Zea mays LOC542369 (Catalase) [B6UHU1]

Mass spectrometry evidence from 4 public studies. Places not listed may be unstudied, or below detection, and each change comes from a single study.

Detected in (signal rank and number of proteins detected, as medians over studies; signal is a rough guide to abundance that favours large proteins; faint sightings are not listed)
* root | rank 260 of 1600 (2 studies, 240 to 280)
* root (Zea mays with Herbaspirillum seropedicae) | rank 360 of 1000 (1 study)
* leaf | rank 650 of 1500 (1 study)
* callus | rank 730 of 1400 (1 study)

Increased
* leaves of popcorn maize seedlings of the osmotic-sensitive inbred line 1877-3; PEG osmotic stress vs control in sensitive line: 3.4x (n=3)